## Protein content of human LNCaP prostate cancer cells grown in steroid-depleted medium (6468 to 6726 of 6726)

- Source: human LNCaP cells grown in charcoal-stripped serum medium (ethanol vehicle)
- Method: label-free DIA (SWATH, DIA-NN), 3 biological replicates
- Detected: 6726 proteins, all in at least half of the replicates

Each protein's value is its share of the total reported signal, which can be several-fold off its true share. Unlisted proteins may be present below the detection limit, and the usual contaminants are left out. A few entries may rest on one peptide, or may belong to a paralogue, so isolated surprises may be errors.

| Gene name | Description | Amount (ppm) | Detected in |
| --- | --- | --- | --- |
| RB1CC1 | RB1-inducible coiled-coil protein 1 | 5.3 | 3/3 |
| SMC1B | Structural maintenance of chromosomes protein 1B | 5.3 | 2/3 |
| CCPG1 | Cell cycle progression protein 1 | 5.3 | 2/3 |
| SBF2 | Myotubularin-related protein 13 | 5.3 | 3/3 |
| RUFY3 | Protein RUFY3 | 5.3 | 3/3 |
| ZER1 | Protein zer-1 homolog | 5.3 | 3/3 |
| FIG4 | Polyphosphoinositide phosphatase | 5.3 | 3/3 |
| ULBP2 | UL16-binding protein 2 | 5.2 | 3/3 |
| RNF34 | E3 ubiquitin-protein ligase RNF34 | 5.2 | 3/3 |
| PARD6A | Partitioning defective 6 homolog alpha | 5.2 | 3/3 |
| RELL1 | RELT-like protein 1 | 5.2 | 3/3 |
| MGLL | Monoglyceride lipase | 5.2 | 3/3 |
| SDC4 | Syndecan-4 | 5.2 | 3/3 |
| VPS36 | Vacuolar protein-sorting-associated protein 36 | 5.2 | 2/3 |
| DNAJC25 | DnaJ homolog subfamily C member 25 | 5.2 | 2/3 |
| PEX10 | Peroxisome biogenesis factor 10 | 5.2 | 3/3 |
| TASP1 | Threonine aspartase 1 | 5.2 | 3/3 |
| TPPP | Tubulin polymerization-promoting protein | 5.1 | 3/3 |
| CINP | Cyclin-dependent kinase 2-interacting protein | 5.1 | 3/3 |
| XYLT2 | Xylosyltransferase 2 | 5.1 | 3/3 |
| FAS | Tumor necrosis factor receptor superfamily member 6 | 5.1 | 3/3 |
| BNIP3 | BCL2/adenovirus E1B 19 kDa protein-interacting protein 3 | 5.1 | 3/3 |
| ATRIP | ATR-interacting protein | 5.1 | 3/3 |
| SIDT2 | SID1 transmembrane family member 2 | 5.1 | 3/3 |
| KDM5B | Lysine-specific demethylase 5B | 5.1 | 3/3 |
| HSPA12A | Heat shock 70 kDa protein 12A | 5.1 | 3/3 |
| RNGTT | mRNA-capping enzyme | 5.1 | 3/3 |
| TRIM16 | Tripartite motif-containing protein 16 | 5 | 3/3 |
| TSC1 | Hamartin | 5 | 3/3 |
| MPDZ | Multiple PDZ domain protein | 5 | 3/3 |
| TMEM59 | Transmembrane protein 59 | 5 | 3/3 |
| KANSL3 | KAT8 regulatory NSL complex subunit 3 | 5 | 3/3 |
| UBR3 | E3 ubiquitin-protein ligase UBR3 | 5 | 3/3 |
| CHD6 | Chromodomain-helicase-DNA-binding protein 6 | 5 | 3/3 |
| HLA-H | Putative HLA class I histocompatibility antigen, alpha chain H | 4.9 | 3/3 |
| MAGEC1 | Melanoma-associated antigen C1 | 4.9 | 2/3 |
| C1orf174 | UPF0688 protein C1orf174 | 4.9 | 3/3 |
| TARBP1 | tRNA (guanosine(18)-2'-O)-methyltransferase TARBP1 | 4.9 | 3/3 |
| SPATA33 | Spermatogenesis-associated protein 33 | 4.9 | 3/3 |
| SPHK2 | Sphingosine kinase 2 | 4.9 | 3/3 |
| TNK1 | Non-receptor tyrosine-protein kinase TNK1 | 4.9 | 3/3 |
| TRNAU1AP | tRNA selenocysteine 1-associated protein 1 | 4.9 | 3/3 |
| ANAPC11 | Anaphase-promoting complex subunit 11 | 4.9 | 3/3 |
| TSC22D2 | TSC22 domain family protein 2 | 4.9 | 3/3 |
| NEK4 | Serine/threonine-protein kinase Nek4 | 4.9 | 3/3 |
| MAFG | Transcription factor MafG | 4.9 | 3/3 |
| PASK | PAS domain-containing serine/threonine-protein kinase | 4.9 | 3/3 |
| WIPI1 | WD repeat domain phosphoinositide-interacting protein 1 | 4.9 | 3/3 |
| PPP2R2C | Serine/threonine-protein phosphatase 2A 55 kDa regulatory subunit B gamma isoform | 4.9 | 3/3 |
| MTNAP1 | Mitochondrial nucleoid-associated protein 1 | 4.9 | 3/3 |
| HLA-B | HLA class I histocompatibility antigen, B alpha chain | 4.9 | 3/3 |
| PHLDA2 | Pleckstrin homology-like domain family A member 2 | 4.8 | 2/3 |
| CCDC91 | Coiled-coil domain-containing protein 91 | 4.8 | 3/3 |
| PPP2R5B | Serine/threonine-protein phosphatase 2A 56 kDa regulatory subunit beta isoform | 4.8 | 3/3 |
| MED12 | Mediator of RNA polymerase II transcription subunit 12 | 4.8 | 3/3 |
| FAT1 | Protocadherin Fat 1 | 4.8 | 3/3 |
| ARMC5 | Armadillo repeat-containing protein 5 | 4.8 | 3/3 |
| DEPDC5 | GATOR1 complex protein DEPDC5 | 4.8 | 3/3 |
| NBEAL1 | Neurobeachin-like protein 1 | 4.8 | 3/3 |
| KLF13 | Krueppel-like factor 13 | 4.7 | 2/3 |
| ADGRL1 | Adhesion G protein-coupled receptor L1 | 4.7 | 3/3 |
| ALPK3 | Alpha-protein kinase 3 | 4.7 | 3/3 |
| CFAP410 | Cilia- and flagella-associated protein 410 | 4.7 | 3/3 |
| TRAM1L1 | Translocating chain-associated membrane protein 1-like 1 | 4.7 | 3/3 |
| WNK3 | Serine/threonine-protein kinase WNK3 | 4.7 | 3/3 |
| HDAC11 | Histone deacetylase 11 | 4.7 | 2/3 |
| JUNB | Transcription factor JunB | 4.7 | 3/3 |
| ELF2 | ETS-related transcription factor Elf-2 | 4.6 | 3/3 |
| IFT140 | Intraflagellar transport protein 140 homolog | 4.6 | 3/3 |
| ENPP5 | Ectonucleotide pyrophosphatase/phosphodiesterase family member 5 | 4.6 | 3/3 |
| LRP10 | Low-density lipoprotein receptor-related protein 10 | 4.6 | 3/3 |
| AP4B1 | AP-4 complex subunit beta-1 | 4.6 | 2/3 |
| RHOF | Rho-related GTP-binding protein RhoF | 4.6 | 3/3 |
| LIAT1 | Protein LIAT1 | 4.6 | 3/3 |
| CMTR2 | Cap-specific mRNA (nucleoside-2'-O-)-methyltransferase 2 | 4.5 | 3/3 |
| RWDD2A | RWD domain-containing protein 2A | 4.5 | 3/3 |
| EFCAB7 | EF-hand calcium-binding domain-containing protein 7 | 4.5 | 3/3 |
| L3HYPDH | Trans-3-hydroxy-L-proline dehydratase | 4.5 | 3/3 |
| ARR3 | Arrestin-C | 4.5 | 3/3 |
| BTN2A1 | Butyrophilin subfamily 2 member A1 | 4.5 | 3/3 |
| GMPR | GMP reductase 1 | 4.5 | 3/3 |
| R3HDM2 | R3H domain-containing protein 2 | 4.5 | 2/3 |
| DEF6 | Differentially expressed in FDCP 6 homolog | 4.5 | 3/3 |
| PEX13 | Peroxisomal membrane protein PEX13 | 4.5 | 3/3 |
| NCOA6 | Nuclear receptor coactivator 6 | 4.5 | 3/3 |
| BCDIN3D | RNA 5'-monophosphate methyltransferase | 4.5 | 3/3 |
| ITPKC | Inositol-trisphosphate 3-kinase C | 4.4 | 3/3 |
| FZR1 | Fizzy-related protein homolog | 4.4 | 3/3 |
| LRCH4 | Leucine-rich repeat and calponin homology domain-containing protein 4 | 4.4 | 3/3 |
| CLN3 | Battenin | 4.4 | 3/3 |
| MCM10 | Protein MCM10 homolog | 4.4 | 3/3 |
| IRF5 | Interferon regulatory factor 5 | 4.4 | 3/3 |
| BAP1 | Ubiquitin carboxyl-terminal hydrolase BAP1 | 4.4 | 3/3 |
| TMEM129 | E3 ubiquitin-protein ligase TM129 | 4.4 | 2/3 |
| MUS81 | Structure-specific endonuclease subunit MUS81 | 4.4 | 3/3 |
| MAN2A2 | Alpha-mannosidase 2x | 4.4 | 3/3 |
| EDEM2 | ER degradation-enhancing alpha-mannosidase-like protein 2 | 4.3 | 2/3 |
| SYNE4 | Nesprin-4 | 4.3 | 3/3 |
| RXYLT1 | Ribitol-5-phosphate xylosyltransferase 1 | 4.3 | 3/3 |
| DHRSX | Polyprenol dehydrogenase | 4.3 | 3/3 |
| MEX3D | RNA-binding protein MEX3D | 4.2 | 3/3 |
| EFCAB14 | EF-hand calcium-binding domain-containing protein 14 | 4.2 | 3/3 |
| TNFAIP8 | Tumor necrosis factor alpha-induced protein 8 | 4.2 | 3/3 |
| ZWINT | Outer kinetochore KNL1 complex subunit ZWINT | 4.2 | 3/3 |
| ADCK5 | Uncharacterized aarF domain-containing protein kinase 5 | 4.2 | 3/3 |
| RAB11FIP5 | Rab11 family-interacting protein 5 | 4.2 | 3/3 |
| TBC1D14 | TBC1 domain family member 14 | 4.2 | 3/3 |
| LPGAT1 | Acyl-CoA:lysophosphatidylglycerol acyltransferase 1 | 4.2 | 3/3 |
| PPM1E | Protein phosphatase 1E | 4.2 | 3/3 |
| SLC25A28 | Mitoferrin-2 | 4.2 | 3/3 |
| HIVEP2 | Transcription factor HIVEP2 | 4.2 | 3/3 |
| TSPYL4 | Testis-specific Y-encoded-like protein 4 | 4.2 | 3/3 |
| ASB3 | Ankyrin repeat and SOCS box protein 3 | 4.1 | 3/3 |
| TCP11L1 | T-complex protein 11-like protein 1 | 4.1 | 3/3 |
| MKRN1 | E3 ubiquitin-protein ligase makorin-1 | 4.1 | 3/3 |
| CRCP | DNA-directed RNA polymerase III subunit RPC9 | 4.1 | 3/3 |
| LIN9 | Protein lin-9 homolog | 4.1 | 2/3 |
| RSBN1L | Lysine-specific demethylase RSBN1L | 4.1 | 3/3 |
| TSKU | Tsukushi | 4.1 | 3/3 |
| DAP | Death-associated protein 1 | 4.1 | 3/3 |
| LIFR | Leukemia inhibitory factor receptor | 4.1 | 2/3 |
| C2orf69 | Mitochondrial protein C2orf69 | 4.1 | 3/3 |
| ZNF414 | Zinc finger protein 414 | 4.1 | 2/3 |
| ATF2 | Cyclic AMP-dependent transcription factor ATF-2 | 4.1 | 3/3 |
| EFNB2 | Ephrin-B2 | 4 | 3/3 |
| SENP6 | Sentrin-specific protease 6 | 4 | 3/3 |
| CCDC126 | Coiled-coil domain-containing protein 126 | 3.9 | 3/3 |
| SLC26A2 | Sulfate transporter | 3.9 | 3/3 |
| AFTPH | Aftiphilin | 3.9 | 3/3 |
| TSPAN6 | Tetraspanin-6 | 3.9 | 3/3 |
| PTTG1IP | Pituitary tumor-transforming gene 1 protein-interacting protein | 3.9 | 2/3 |
| DUSP9 | Dual specificity protein phosphatase 9 | 3.9 | 2/3 |
| KHDC4 | KH homology domain-containing protein 4 | 3.8 | 3/3 |
| FICD | Protein adenylyltransferase FICD | 3.8 | 2/3 |
| SYBU | Syntabulin | 3.8 | 3/3 |
| ACKR3 | Atypical chemokine receptor 3 | 3.8 | 3/3 |
| LMBR1L/LMBR1 | Protein LMBR1L | 3.8 | 3/3 |
| MTERF2 | Transcription termination factor 2, mitochondrial | 3.8 | 3/3 |
| FAM193A | Protein FAM193A | 3.7 | 3/3 |
| COBL | Protein cordon-bleu | 3.7 | 3/3 |
| ZMYM1 | Zinc finger MYM-type protein 1 | 3.7 | 2/3 |
| DHRS3 | Short-chain dehydrogenase/reductase 3 | 3.7 | 2/3 |
| SNX15 | Sorting nexin-15 | 3.7 | 2/3 |
| RILP | Rab-interacting lysosomal protein | 3.7 | 3/3 |
| TCAF2 | TRPM8 channel-associated factor 2 | 3.7 | 3/3 |
| C18orf21 | UPF0711 protein C18orf21 | 3.7 | 3/3 |
| STK33 | Serine/threonine-protein kinase 33 | 3.6 | 3/3 |
| YAE1 | Protein YAE1 homolog | 3.6 | 2/3 |
| TRPS1 | Zinc finger transcription factor Trps1 | 3.6 | 3/3 |
| MCRS1 | Microspherule protein 1 | 3.5 | 3/3 |
| AKR1C3/AKR1C2/AKR1C1 | Aldo-keto reductase family 1 member C3 | 3.5 | 3/3 |
| CTDSPL | CTD small phosphatase-like protein | 3.5 | 2/3 |
| PSMB10 | Proteasome subunit beta type-10 | 3.5 | 3/3 |
| MRPL52 | Large ribosomal subunit protein mL52 | 3.5 | 3/3 |
| VEZF1 | Vascular endothelial zinc finger 1 | 3.5 | 3/3 |
| NOCT | Nocturnin | 3.5 | 3/3 |
| ADAMTS1 | A disintegrin and metalloproteinase with thrombospondin motifs 1 | 3.5 | 2/3 |
| NSD1 | Histone-lysine N-methyltransferase, H3 lysine-36 specific | 3.5 | 3/3 |
| EFNA1 | Ephrin-A1 | 3.4 | 3/3 |
| MINDY2 | Ubiquitin carboxyl-terminal hydrolase MINDY-2 | 3.4 | 3/3 |
| FERRY3 | Ferry endosomal RAB5 effector complex subunit 3 | 3.4 | 3/3 |
| KLHL12 | Kelch-like protein 12 | 3.4 | 2/3 |
| MNX1 | Motor neuron and pancreas homeobox protein 1 | 3.3 | 3/3 |
| CASKIN2 | Caskin-2 | 3.3 | 3/3 |
| VCX/VCX3B/VCX2/… | Variable charge X-linked protein 1 | 3.3 | 3/3 |
| ZNF770 | Zinc finger protein 770 | 3.3 | 3/3 |
| MANEAL | Glycoprotein endo-alpha-1,2-mannosidase-like protein | 3.2 | 3/3 |
| TBC1D2B | TBC1 domain family member 2B | 3.2 | 3/3 |
| TRAPPC6A | Trafficking protein particle complex subunit 6A | 3.2 | 3/3 |
| DIP2C | Disco-interacting protein 2 homolog C | 3.2 | 3/3 |
| PANK1 | Pantothenate kinase 1 | 3.2 | 2/3 |
| CHURC1 | Protein Churchill | 3.2 | 2/3 |
| MPZL3 | Myelin protein zero-like protein 3 | 3.2 | 3/3 |
| SMIM1 | Small integral membrane protein 1 | 3.2 | 2/3 |
| PMEPA1 | Protein TMEPAI | 3.1 | 2/3 |
| TAF8 | Transcription initiation factor TFIID subunit 8 | 3.1 | 3/3 |
| ULK1 | Serine/threonine-protein kinase ULK1 | 3.1 | 3/3 |
| HMGN3 | High mobility group nucleosome-binding domain-containing protein 3 | 3 | 2/3 |
| KLHL36 | Kelch-like protein 36 | 3 | 2/3 |
| POLL | DNA polymerase lambda | 3 | 3/3 |
| RAB27B | Ras-related protein Rab-27B | 3 | 3/3 |
| HPGD | 15-hydroxyprostaglandin dehydrogenase [NAD(+)] | 3 | 2/3 |
| TMEM132A | Transmembrane protein 132A | 3 | 3/3 |
| PLD2 | Phospholipase D2 | 3 | 3/3 |
| ICOSLG | ICOS ligand | 2.9 | 3/3 |
| SLC39A6 | Zinc transporter ZIP6 | 2.9 | 3/3 |
| COL6A2 | Collagen alpha-2(VI) chain | 2.9 | 2/3 |
| FANCG | Fanconi anemia group G protein | 2.9 | 3/3 |
| PIGQ | Phosphatidylinositol N-acetylglucosaminyltransferase subunit Q | 2.9 | 2/3 |
| CNST | Consortin | 2.9 | 3/3 |
| KDELR3 | ER lumen protein-retaining receptor 3 | 2.9 | 3/3 |
| MEX3C | RNA-binding E3 ubiquitin-protein ligase MEX3C | 2.9 | 2/3 |
| EVI5 | Ecotropic viral integration site 5 protein homolog | 2.8 | 3/3 |
| LEPROTL1 | Leptin receptor overlapping transcript-like 1 | 2.8 | 3/3 |
| CELSR2 | Cadherin EGF LAG seven-pass G-type receptor 2 | 2.8 | 3/3 |
| HSPBAP1 | HSPB1-associated protein 1 | 2.8 | 3/3 |
| SYTL4 | Synaptotagmin-like protein 4 | 2.7 | 2/3 |
| TROAP | Tastin | 2.7 | 3/3 |
| ADGRG1 | Adhesion G-protein coupled receptor G1 | 2.7 | 3/3 |
| ATP6V1B1 | V-type proton ATPase subunit B, kidney isoform | 2.7 | 3/3 |
| KPNA5 | Importin subunit alpha-6 | 2.6 | 3/3 |
| MARVELD1 | MARVEL domain-containing protein 1 | 2.6 | 3/3 |
| FAM210A | Protein FAM210A | 2.6 | 3/3 |
| SUCO | SUN domain-containing ossification factor | 2.6 | 3/3 |
| TBC1D9 | TBC1 domain family member 9 | 2.6 | 3/3 |
| PPP1R13L | RelA-associated inhibitor | 2.5 | 2/3 |
| ATG12 | Ubiquitin-like protein ATG12 | 2.5 | 3/3 |
| SNX33 | Sorting nexin-33 | 2.5 | 2/3 |
| RGL2 | Ral guanine nucleotide dissociation stimulator-like 2 | 2.5 | 3/3 |
| EGFL7 | Epidermal growth factor-like protein 7 | 2.4 | 2/3 |
| SLC50A1 | Sugar transporter SWEET1 | 2.4 | 2/3 |
| IFT88 | Intraflagellar transport protein 88 homolog | 2.4 | 2/3 |
| VIM | Vimentin | 2.4 | 2/3 |
| SH3KBP1 | SH3 domain-containing kinase-binding protein 1 | 2.4 | 2/3 |
| SLC39A1 | Zinc transporter ZIP1 | 2.3 | 2/3 |
| CCDC149 | Coiled-coil domain-containing protein 149 | 2.3 | 3/3 |
| PCNX3 | Pecanex-like protein 3 | 2.3 | 3/3 |
| RBL2 | Retinoblastoma-like protein 2 | 2.3 | 2/3 |
| BCOR | BCL-6 corepressor | 2.3 | 3/3 |
| SYT7 | Synaptotagmin-7 | 2.2 | 2/3 |
| KDELR2 | ER lumen protein-retaining receptor 2 | 2.2 | 3/3 |
| GPR180 | Integral membrane protein GPR180 | 2.2 | 3/3 |
| SYNE3 | Nesprin-3 | 2.1 | 3/3 |
| PPIC | Peptidyl-prolyl cis-trans isomerase C | 2.1 | 3/3 |
| AP4E1 | AP-4 complex subunit epsilon-1 | 2 | 3/3 |
| TSPYL2 | Testis-specific Y-encoded-like protein 2 | 2 | 2/3 |
| ENTPD4 | Ectonucleoside triphosphate diphosphohydrolase 4 | 2 | 2/3 |
| ABHD3 | Phospholipase ABHD3 | 2 | 2/3 |
| TRIM49D1 | Tripartite motif-containing protein 49D | 1.9 | 2/3 |
| SH3BP5L | SH3 domain-binding protein 5-like | 1.9 | 2/3 |
| SSNA1 | Microtubule nucleation factor SSNA1 | 1.9 | 2/3 |
| GMIP | GEM-interacting protein | 1.9 | 2/3 |
| DDX43 | Probable ATP-dependent RNA helicase DDX43 | 1.9 | 3/3 |
| ADD2 | Beta-adducin | 1.9 | 2/3 |
| BLOC1S6 | Biogenesis of lysosome-related organelles complex 1 subunit 6 | 1.9 | 2/3 |
| WDR62 | WD repeat-containing protein 62 | 1.8 | 2/3 |
| FEZ2 | Fasciculation and elongation protein zeta-2 | 1.8 | 3/3 |
| NFKBIE | NF-kappa-B inhibitor epsilon | 1.8 | 2/3 |
| DIPK1A | Divergent protein kinase domain 1A | 1.7 | 2/3 |
| MRPL36 | Large ribosomal subunit protein bL36m | 1.7 | 2/3 |
| MERTK | Tyrosine-protein kinase Mer | 1.7 | 2/3 |
| RAB33A | Ras-related protein Rab-33A | 1.7 | 2/3 |
| RAB3IP | Rab-3A-interacting protein | 1.6 | 2/3 |
| CCDC9B | Coiled-coil domain-containing protein 9B | 1.6 | 2/3 |
| PRKAB2 | 5'-AMP-activated protein kinase subunit beta-2 | 1.5 | 2/3 |
| TSPAN31 | Tetraspanin-31 | 1.5 | 3/3 |
| MTO1 | 5-taurinomethyluridine-[tRNA] synthase subunit MTO1, mitochondrial | 1.4 | 2/3 |
| LARP1B | La-related protein 1B | 1.3 | 2/3 |
| SLC29A2 | Equilibrative nucleoside transporter 2 | 1.3 | 3/3 |
| TTC39A | Tetratricopeptide repeat protein 39A | 1.2 | 2/3 |
| OTUB2 | Ubiquitin thioesterase OTUB2 | 1.2 | 3/3 |
| CLU | Clusterin | 1.2 | 2/3 |
| SLC2A4 | Solute carrier family 2, facilitated glucose transporter member 4 | 1.2 | 2/3 |
| MGAT4B | Alpha-1,3-mannosyl-glycoprotein 4-beta-N-acetylglucosaminyltransferase B | 1.1 | 2/3 |
| CNNM2 | Metal transporter CNNM2 | 1.1 | 2/3 |
| RNF170 | E3 ubiquitin-protein ligase RNF170 | 1 | 2/3 |
| PHF1 | PHD finger protein 1 | 0.83 | 2/3 |
| ACP3 | Prostatic acid phosphatase | 0.63 | 2/3 |
| SLC36A1 | Proton-coupled amino acid transporter 1 | 0.61 | 2/3 |